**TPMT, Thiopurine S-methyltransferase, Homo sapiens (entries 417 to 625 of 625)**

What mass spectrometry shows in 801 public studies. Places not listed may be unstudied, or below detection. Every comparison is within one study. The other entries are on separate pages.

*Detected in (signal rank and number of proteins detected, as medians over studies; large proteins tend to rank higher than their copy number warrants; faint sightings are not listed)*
- organotypic epidermis	#3600 of 6700 (1 study)
- SK-MEL-239 cells	#3000 of 4700 (1 study)
- iPSC-derived midbrain progenitor cells	#3600 of 6700 (1 study)
- naive T cells	#3300 of 5400 (1 study)
- NCI-H929 cells	#4100 of 8500 (1 study)
- HT-1080 cells	#4000 of 8200 (3 studies, 2000 to 4300)
- SUM159PT cells	#3300 of 5600 (4 studies, 1900 to 3500)
- HK-2 cells (Homo sapiens with Severe acute respiratory syndrome coronavirus 2)	#2900 of 4300 (1 study)
- endothelial cells	#2900 of 4300 (1 study)
- cancer cell lines	#3700 of 6900 (2 studies, 2600 to 4900)
- embryoid bodies	#3800 of 7200 (1 study)
- Huh7 cells (Homo sapiens with Severe acute respiratory syndrome coronavirus 2)	#3900 of 7600 (1 study)
- THP-1 macrophages	#3200 of 4900 (3 studies, 3000 to 3200)
- iPSC-derived neural cells	#4100 of 8300 (1 study)
- SK-MEL-147 cells	#4100 of 8000 (1 study)
- NCI-H292 cells	#3500 of 6000 (1 study)
- SIG-M5 cells	#3500 of 5800 (1 study)
- A375 cells	#3600 of 6200 (8 studies, middle half 2900 to 3900)
- HBEC3-KT cells	#3100 of 4600 (1 study)
- bladder cancer cell lines	#3200 of 4900 (1 study)
- acute myeloid leukemia cells	#3000 of 4300 (1 study)
- lung microvascular endothelial cells	#3100 of 4600 (1 study)
- SKOV3-IP1 cells	#3600 of 6300 (1 study)
- EA.hy926 cells	#4100 of 7900 (2 studies, 3900 to 4200)
- A549 cells (Homo sapiens with Simian adenovirus Y25 with Severe acute respiratory syndrome coronavirus 2)	#3700 of 6400 (1 study)
- tumor pericytes	#3400 of 5600 (1 study)
- LPS141 cells	#3800 of 6600 (1 study)
- EOL-1 cells	#3500 of 5900 (1 study)
- BLM cells	#4100 of 7700 (1 study)
- JHOC-5 cells	#3800 of 6900 (2 studies, 2100 to 5500)
- low-grade serous ovarian carcinoma cell lines	#3400 of 5500 (1 study)
- HUVEC-CS cells	#3600 of 5900 (1 study)
- 1BR3-hTERT cells	#4000 of 7400 (1 study)
- H9 embryonic stem cells	#3100 of 4600 (1 study)
- LGG275 astrocytoma cells	#3400 of 5300 (1 study)
- A549-ACE2 cells (Homo sapiens with Severe acute respiratory syndrome coronavirus 2)	#3300 of 5200 (1 study)
- fibroblasts (Homo sapiens with Human betaherpesvirus 5)	#3800 of 6900 (1 study)
- colon cancer cells	#3600 of 6100 (1 study)
- ME-1 cells	#3600 of 5800 (1 study)
- tonsil	#3300 of 5000 (1 study)
- A549-ACE2 cells (Homo sapiens with Severe acute respiratory syndrome-related coronavirus)	#3600 of 5700 (1 study)
- iPSC-derived astrocytes	#3900 of 6900 (3 studies, 2100 to 4300)
- pancreatic neuroendocrine neoplasm	#4000 of 7000 (1 study)
- A549-ACE2 cells	#3500 of 5400 (2 studies, 3200 to 3900)
- T-REx-293 cells	#4000 of 7100 (2 studies, 2700 to 5400)
- germinal vesicle oocytes	#3700 of 6000 (1 study)
- brain	#3400 of 5100 (3 studies, 2200 to 4100)
- HFF-1 cells (Homo sapiens with Human betaherpesvirus 5)	#3400 of 5100 (1 study)
- OCI-AML5 cells	#3700 of 5900 (1 study)
- HPNE cells	#3400 of 4900 (1 study)
- craniopharyngioma	#3500 of 5300 (1 study)
- Flp-In T-REx 293 cells	#4400 of 8300 (1 study)
- HCCLM3 cells	#3700 of 5800 (1 study)
- VCaP cells	#4100 of 7100 (1 study)
- PLB-985 cells	#3800 of 5900 (1 study)
- AMO-1 cells	#3600 of 5300 (1 study)
- CD4+ CAR-T cells	#3600 of 5100 (1 study)
- aortic smooth muscle cells	#3600 of 5300 (1 study)
- cerebral cortex	#3900 of 6200 (2 studies, 3800 to 4000)
- iPSC-derived endothelial cells	#4100 of 6700 (1 study)
- midbrain organoids	#4000 of 6300 (1 study)
- iPSC-derived cortical neurons	#3700 of 5500 (2 studies, 3100 to 4300)
- hippocampal graft (Homo sapiens with Mus musculus)	#4400 of 7600 (1 study)
- PNT1A cells	#3700 of 5300 (1 study)
- CD8+ CAR-T cells	#4100 of 6400 (1 study)
- astrocytes (Homo sapiens with Severe acute respiratory syndrome coronavirus 2)	#3900 of 5600 (1 study)
- OCI-AML2 cells	#4100 of 6100 (1 study)
- DKFZ-BT66 cells	#3900 of 5700 (1 study)
- astrocytes	#3900 of 5600 (1 study)
- hESC-derived organoids	#4400 of 7200 (1 study)
- thoracic aorta	#4300 of 6800 (1 study)
- pancreatic cancer cells	#4400 of 7000 (2 studies, 3600 to 5200)
- SK-N-BE(2) cells	#4600 of 7600 (1 study)
- cultured adipocytes	#4100 of 6000 (1 study)
- MOLT-4 cells	#4200 of 6100 (1 study)
- tumor	#4200 of 6200 (1 study)
- skin tumor	#4400 of 6500 (1 study)
- lentoid bodies	#5100 of 8700 (1 study)
- MD55A3 cells	#4800 of 7700 (1 study)
- endothelial colony forming cells	#5000 of 8300 (1 study)
- Ewing sarcoma cells	#4800 of 7300 (1 study)
- medulloblastoma	#4900 of 7700 (2 studies, 4700 to 5100)
- KYSE-270 cells	#5100 of 8300 (1 study)
- medulloblastoma tumor	#5200 of 8300 (1 study)
- U937 cells	#4900 of 7300 (1 study)
- PSN1 cells	#5500 of 8900 (1 study)
- BE(2)-C cells	#5000 of 7400 (1 study)
- prefrontal cortex	#5500 of 8500 (1 study)
- D283 Med cells	#5900 of 9600 (1 study)
- iPSC-derived dopaminergic neurons	#5900 of 8800 (1 study)

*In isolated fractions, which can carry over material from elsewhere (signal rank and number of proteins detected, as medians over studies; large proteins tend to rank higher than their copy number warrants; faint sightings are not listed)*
- fibroblasts, cytosol	#460 of 6100 (1 study)
- fibroblasts, cytosol (Homo sapiens with Murine respirovirus)	#460 of 5900 (1 study)
- LAPC-4 cells, extracellular vesicles	#1300 of 5600 (1 study)
- LS1034 cells, culture medium	#1700 of 5700 (1 study)
- engineered vascular tissue, soluble extract	#2300 of 8100 (1 study)
- engineered vascular tissue, ECM-enriched extract (guanidine)	#2300 of 7800 (1 study)

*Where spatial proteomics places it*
- cytosol	U2OS cells, NCI-H1975 cells, Flp-In 293 cells, HEK293 cells, SGBS adipocytes, SGBS preadipocytes, iNeurons, iPSC-CMs

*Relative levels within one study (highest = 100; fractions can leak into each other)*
- BT-20 cells 100, HCC1419 cells 90, HCC38 cells 71, T47D cells 65, down to MDA-MB-157 cells 25
- MDA-MB-468 cells 100, HCC1937 cells 83, MDA-MB-453 cells 82, SUM185PE cells 71, down to HCC1599 cells 43
- hepatocytes 100, Kupffer cells 20, liver sinusoidal endothelial cells 4
- UT-7 cells 100, SET-2 cells 97, MOLM-13 cells 81, Mono-Mac-6 cells 75, down to RS4;11 cells 7
- TALL-104 cells 100, NALM-6 cells 97, COG-LL-356h cells 73, COG-LL-402h cells 72, down to MHH-CALL-2 cells 11
- TT cells 100, COR-L24 cells 47, KYSE-270 cells 15, SU.86.86 cells 1
- HEK293T cells 100, RPE1 cells 94, HCT116 cells 59, U2OS cells 54
- PLC/PRF/5 cells 100, HepG2 cells 74, Hep3B cells 55, HuH-1 cells 54, down to Huh7 cells 29
- K562 cells 100, SK-MEL-2 cells 68, NCI-H2030 cells 56, NCI-H1975 cells 53, down to BLM cells 18
- AsPC-1 cells 100, PANC-1 cells 33, SW1990 cells 27, MIA PaCa-2 cells 19, down to Panc 10.05 cells 14
- NCI-H1975 cells culture medium 100, NCI-H1437 cells culture medium 82, NCI-H23 cells culture medium 24
- KURAMOCHI cells 100, CaOV3 cells 91, NIH:OVCAR-3 cells 57, SK-OV-3 cells 53, down to A2780 cells 20
- fractions of neural stem cells: cytosol 100, whole 93, nucleus 27
- MOLM-16 cells 100, K562 cells 81, NOMO-1 cells 36

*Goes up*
- DZNep vs vehicle, SARS-CoV-2 infected, in human A549-ACE2 cells: 1.6-fold (n=4)
- EBV infection (14 days) vs uninfected, in primary B cells isolated from human peripheral blood and cultured: 1.5-fold (n=3)
- triple-negative breast tumor vs matched adjacent non-tumor tissue, in surgically resected breast tissue from patients with triple-negative breast cancer: 2.6-fold (n=9)
- SARS-CoV-2 infection (24 h) vs mock, in human Calu-3 cells: 2-fold (n=3)
- tazemetostat vs DMSO, wild-type HIV-1 infection, in human CD4+ T cells infected in vitro with wild-type HIV-1: 1.5-fold (n=6)
- differentiated cells vs stem cells, in differentiated epithelial cells of human colon organoids grown in vitro vs stem cells of human colon organoids grown in vitro: 2-fold (n=3)
- Plasmax vs DMEM culture medium, in human CRL-1620 brain cancer cells: 1.9-fold (n=3)
- 5 µM DDI199 (48 h) vs untreated, in patient-derived GNS166 glioma stem cells: 3.1-fold (n=3)
- 5 µM FRB44 vs untreated, in patient-derived GNS166 glioma stem cells cultured as adherent neural stem cell cultures: 1.9-fold (n=4)
- 5 µM FRB56 vs untreated, in patient-derived GNS166 glioma stem cells cultured as adherent neural stem cell cultures: 1.9-fold (n=4)
- gefitinib-resistant HCC827/GR vs parental HCC827, in human HCC827 lung adenocarcinoma cells: 3.3-fold (n=3)
- CSC-enriched spheroids in serum-free 3D culture vs adherent parental cells in serum-containing medium, in human HCT116 colorectal cancer cells: 2.8-fold (n=3)
- venetoclax-azacitidine resistant subline vs parental, in human HL-60 acute myeloid leukemia cells: 3.1-fold (n=4)
- PSTK knockout vs wild type, in human HT-1080 cells: 1.9-fold (n=5)
- Inflachromene (5 days) vs untreated, in proliferative early-passage human IMR90 lung fibroblasts: 1.5-fold (n=3)
- day 60 vs day 5 of maturation, cTnC D65A mutant, in human iPSC-derived cardiomyocytes: 2.2-fold (n=3)
- day 17 of differentiation vs day 0, in human induced pluripotent stem cells differentiated into keratinocytes in culture: 1.7-fold (n=5)
- basal-out suspension culture vs Matrigel culture, both in differentiation medium for 6 days, in human jejunal enteroids derived from adult stem cells: 2.2-fold (n=4)
- apical-out suspension culture vs Matrigel culture, both in differentiation medium for 6 days, in human jejunal enteroids derived from adult stem cells: 2.9-fold (n=4)
- day 15 of differentiation vs day 0, wild type, in human LUHMES cells differentiated towards neurons in culture: 1.8-fold (n=3)
- WEHI-092 (10 µM, 24 h) vs DMSO, in human MDA-MB-231 breast cancer cells: 1.7-fold (n=5)
- WEHI-092 (24 h) vs DMSO, in human MDA-MB-231 breast cancer cells: 1.7-fold (n=5)
- JPH203 plus MK-2206 vs JPH203 alone, in human MIA PaCa-2 pancreatic cancer cells: 1.4-fold (n=3)
- IGF1 supplementation vs none, day 7 of differentiation, in primary human myotubes differentiated in culture from skeletal muscle myoblasts in serum-free medium: 1.6-fold (n=4)
- IGF1 supplementation vs none, day 8 of differentiation, in primary human myotubes differentiated in culture from skeletal muscle myoblasts in serum-free medium: 1.6-fold (n=4)
- JWJ-01-306 (5 days) vs DMSO, in human pancreatic ductal adenocarcinoma cells: 1.7-fold (n=3)
- day 59 duct-like organoids vs day 13 pancreatic progenitors, in pancreatic cells differentiated in vitro from human embryonic stem cell line HUES8: 1.5-fold (n=3)
- ZNF217 knockout vs wild type, in human RC-K8 lymphoma cell clones: 1.3-fold (n=4)
- day 8 vs day 0 of neuronal induction, 2D culture, in human ReNcell neural stem cells differentiated into neurons: 1.4-fold (n=2)
- day 18 vs day 0 of neuronal induction, 2D culture, in human ReNcell neural stem cells differentiated into neurons: 1.4-fold (n=2)
- palbociclib alone (enlarged) vs palbociclib plus Torin1 for 6 days, in human RPE1 cells arrested in G1 with palbociclib: 1.5-fold (n=3)
- enlarged cells vs contact-inhibited cells, both in palbociclib for 6 days, in human RPE1 cells arrested in G1 with palbociclib: 1.4-fold (n=3)
- differentiation for 10 days vs undifferentiated, wild type, in human SH-SY5Y neuroblastoma cells: 1.8-fold (n=3)
- 2 days after wounding vs 1 day after wounding, in full-thickness skin biopsies from leg wounds of healthy older adults: 1.4-fold (n=14)
- 7 days after wounding vs 1 day after wounding, in full-thickness skin biopsies from leg wounds of healthy older adults: 1.5-fold (n=14)
- MZ1-resistant vs parental, in human SUM159 breast cancer cells: 1.8-fold (n=4)
- early-onset Alzheimer's disease vs age-matched cognitively unimpaired younger controls, in post-mortem middle temporal lobe grey matter from human donors: 1.7-fold (n=11)
- reconditioning with whole blood vs decellularized, in tissue-engineered human veins: 1.6-fold (n=15)

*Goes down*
- osteogenic induction for 14 days vs growth medium (day 0), mock control cells, in human ASC/TERT1 adipose-derived mesenchymal stem cells carrying an empty vector: 1.6-fold (n=3)
- osteogenic induction for 14 days vs growth medium (day 0), control shRNA cells, in human ASC/TERT1 adipose-derived mesenchymal stem cells carrying a control shRNA vector: 1.6-fold (n=3)
- cortical organoids (IDMA medium) vs undifferentiated iPSCs, in 10-week cortical organoids differentiated from human induced pluripotent stem cells vs human induced pluripotent stem cells (UCLiOO017-A-1 line): 1.9-fold (n=3)
- conversion into adipocyte-like cells vs non-converted fibroblasts, in normal human dermal fibroblasts cultured in vitro: 2.6-fold (n=6)
- cPDS vs untreated, in human HEK293T cells: 1.7-fold (n=5)
- serum-free substitute vs fetal bovine serum at seeding, 1 week culture, in 3D spheroids of primary human hepatocytes: 1.6-fold (n=4)
- HCMV infection (72 h) vs mock, in wild-type cells, in human HFF-1 foreskin fibroblasts: 1.5-fold (n=4)
- MG132 (from 2 h after infection) vs no MG132, in vaccinia virus infection at 12 h, in human HFFF-TERT fibroblasts: 1.6-fold (n=3)
- Torin2 (24 h) vs DMSO, in human HMC3 microglial cells: 1.6-fold (n=3)
- day 7 vs day 0 of differentiation, in human imBMEP-A immortalized bone marrow erythroid progenitor cells: 2.1-fold (n=8)
- day 6 vs day 0 of neuronal differentiation, in H9 human embryonic stem cells differentiating into induced neurons by NGN2 induction: 1.4-fold (n=2)
- day 8 vs day 0 of neuronal differentiation, in H9 human embryonic stem cells differentiating into induced neurons by NGN2 induction: 1.7-fold (n=2)
- day 10 vs day 0 of neuronal differentiation, in H9 human embryonic stem cells differentiating into induced neurons by NGN2 induction: 1.7-fold (n=2)
- day 12 vs day 0 of neuronal differentiation, in H9 human embryonic stem cells differentiating into induced neurons by NGN2 induction: 1.8-fold (n=2)
- day 3 vs day 0 of doxycycline-induced NGN3 differentiation, in human NGN3-inducible iPSC-derived neurons (NGN3m line) differentiated in culture: 1.8-fold (n=3)
- day 5 vs day 0 of doxycycline-induced NGN3 differentiation, in human NGN3-inducible iPSC-derived neurons (NGN3m line) differentiated in culture: 2.7-fold (n=3)
- day 4 of differentiation vs day 0 iPSCs, in human Ff-I01 iPSCs differentiated into hepatocyte-like cells in 2D culture: 1.3-fold (n=2)
- day 7 of differentiation vs day 0 iPSCs, in human Ff-I01 iPSCs differentiated into hepatocyte-like cells in 2D culture: 2.3-fold (n=3)
- day 9 of differentiation vs day 0 iPSCs, in human Ff-I01 iPSCs differentiated into hepatocyte-like cells in 2D culture: 2.2-fold (n=3)
- day 11 of differentiation vs day 0 iPSCs, in human Ff-I01 iPSCs differentiated into hepatocyte-like cells in 2D culture: 2.5-fold (n=3); this study has 3 more such comparisons
- chronic BRAF-inhibitor resistant vs parental, both DMSO-treated, in human K029A melanoma cells: 2.9-fold (n=3)
- imatinib-resistant ImR vs parental K562, both drug-free, in human K562 chronic myeloid leukemia cells and their imatinib-resistant derivative ImR: 1.4-fold (n=4)
- chromophobe renal cell carcinoma tumour vs adjacent healthy kidney tissue, in adjacent non-tumour kidney tissue from patients with chromophobe renal cell carcinoma: 6.8-fold (n=10)
- hepatocellular carcinoma tumor vs adjacent non-tumor tissue, in liver tissue from patients with hepatocellular carcinoma: 2.1-fold (n=124)
- hepatocellular carcinoma tumor vs adjacent non-tumorous liver, in immune cell-depleted cell pellets (tumor, hepatocyte and stromal cells) from liver tissue of patients with hepatocellular carcinoma: 2.1-fold (n=29)
- day 10 vs day 1 of differentiation, without IGF1, in primary human myotubes differentiated in culture from skeletal muscle myoblasts in serum-free medium: 1.5-fold (n=4)
- STAU1 knockdown vs control, in human RD embryonal rhabdomyosarcoma cells: quantified only in Control (n=3)
- differentiated vs undifferentiated, wild type, in human SH-SY5Y neuroblastoma cells: 1.6-fold (n=3)
- synovial sarcoma vs undifferentiated pleomorphic sarcoma, in formalin-fixed paraffin-embedded soft tissue sarcoma tumours from patients: 1.6-fold (n=8)
- 8 days vs 0 min of differentiation, in human pluripotent stem cells differentiating into cerebral organoids: 1.3-fold (n=4)
- 10 µM ALGERNON (72 h) vs untreated, in human U251 glioblastoma cells: 1.5-fold (n=3)

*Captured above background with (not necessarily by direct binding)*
- APEX2-ULK1 vs APEX2 alone, both with FIP200 siRNA, in APEX2 proximity-labelling streptavidin pull-downs from human HEK293 Flp-In T-REx cells: 2.3-fold (n=3)
- TLR7 probe vs IgG control, in streptavidin pull-downs of cell-surface proximity-labelled human MEL562 melanoma cells: 5.7-fold (n=3)

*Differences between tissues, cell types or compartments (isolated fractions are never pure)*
- late vs early endosomes, infected without amphotericin B, in Homo sapiens A549 cells: 1.6-fold higher (n=3)
- nucleus vs cytosol, resting cells, in Homo sapiens CD4+ T cells: 4.4-fold lower (n=3)
- membrane/organelle fraction vs cytosol, resting cells, in Homo sapiens CD4+ T cells: 3.4-fold lower (n=3)
- FOXJ1-positive vs FOXJ1-negative epithelium, in laser-microdissected epithelial cells from human fallopian tube lesions and high-grade serous carcinoma: 1.6-fold lower (n=25)
- fibroblasts vs iPSCs, in Homo sapiens: 1.3-fold higher (n=3)
- foreskin fibroblasts vs HS980 embryonic stem cells, in Homo sapiens: 1.5-fold higher (n=3)
- nuclear fraction vs cytoplasmic fraction, in Homo sapiens HEK293F cells: 4-fold lower (n=4)
- HepG2 cells vs PH5CH hepatocytes, in Homo sapiens: 1.9-fold higher (n=3)
- HT-29 cells vs iPSCs, in Homo sapiens: 1.5-fold higher (n=3)
- KURAMOCHI vs OVSAHO cells, in Homo sapiens: 2.1-fold higher (n=6)
- KURAMOCHI vs NIHOVCAR3 cells, in Homo sapiens: 1.8-fold higher (n=6)
- liver sinusoidal endothelial cells vs hepatocytes, in Homo sapiens: 20-fold lower (n=3)
- low-density vs normal-density neutrophils, both from G-CSF-treated donors, in Homo sapiens: 2.8-fold higher (n=6)
- MoVes vs small EVs, in extracellular vesicles from human MDA-MB-231 breast cancer cells: 2-fold higher (n=3)
- nucleus vs whole cell input, in human neural stem cells: 3-fold lower (n=4)
- nucleus vs cytosol, in human neural stem cells: 3.4-fold lower (n=4)
- hSYN1::dTomato+ neurons vs SOX2::EGFP+ progenitors at day 40, in Homo sapiens: 1.4-fold lower (n=3)
- hSYN1::dTomato+ neurons vs SOX2::EGFP+ progenitors at day 90, in Homo sapiens: 1.6-fold lower (n=3)
- hSYN1::dTomato+ neurons vs SOX2::EGFP+ progenitors at day 120, in Homo sapiens: 1.4-fold lower (n=3)
- PC3 vs 22RV1 cells, both vehicle controls in full medium, in Homo sapiens: 2.1-fold higher (n=2)

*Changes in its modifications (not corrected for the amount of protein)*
- S14 phosphorylation (P51580): 10% serum (10 min) vs untreated, in human HaCaT cells: 240-fold lower (n=4)
- S14 phosphorylation (P51580): DYRK1B-SFB overexpression (doxycycline, 36 h) vs DYRK1B control line, in human RPE1 epithelial cells: 1.4-fold higher (n=2)
- S14 phosphorylation (P51580): differentiated adipocytes (solvent) vs preadipocytes, in differentiated human SGBS adipocytes at day 12 vs human SGBS preadipocytes: quantified only in preadipocytes (n=4)
- S14 phosphorylation (P51580): 10 µM L41 (72 h) vs untreated, in human U251 glioblastoma cells: 1.8-fold lower (n=4)
- Y13 phosphorylation (P51580): CRP-XL (10 µg/ml, 5 min) vs resting, in washed blood platelets from healthy adult volunteers: 1.5-fold lower (n=5)
- Y13 phosphorylation (P51580): MRTX1257 (24 h) vs DMSO, in human MIA PaCa-2 pancreatic cancer cells: 1.3-fold higher (n=4)